# VIT_14s0066g01340 Single-stranded DNA binding protein Ssb-like OB fold domain-containing protein in Vitis vinifera

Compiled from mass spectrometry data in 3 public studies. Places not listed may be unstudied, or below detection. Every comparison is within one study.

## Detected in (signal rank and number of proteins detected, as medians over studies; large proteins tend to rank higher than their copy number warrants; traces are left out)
  berry mesocarp; #140 of 1400 (1 study)
  leaf petiole (Vitis vinifera with Grapevine red blotch virus); #370 of 4000 (1 study)
  leaf petiole; #430 of 3900 (1 study)
  berry skin (Vitis vinifera with Vitis berlandieri with Vitis riparia); #220 of 1000 (1 study)
  berry skin; #260 of 1000 (1 study)
  berry skin (Vitis vinifera with Vitis labrusca); #260 of 820 (1 study)
  young leaf (Vitis vinifera with Grapevine red blotch virus); #930 of 2400 (1 study)
  young leaf; #1000 of 2400 (1 study)
  leaf (Vitis vinifera with Grapevine red blotch virus); #1300 of 3000 (1 study)
  leaf; #1300 of 2900 (1 study)

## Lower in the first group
  post-veraison vs pre-veraison, in berry mesocarp of Niagara Rosada grapevine: 1.7-fold (n=3)
  post-veraison vs veraison, in berry mesocarp of Niagara Rosada grapevine: 2.3-fold (n=3)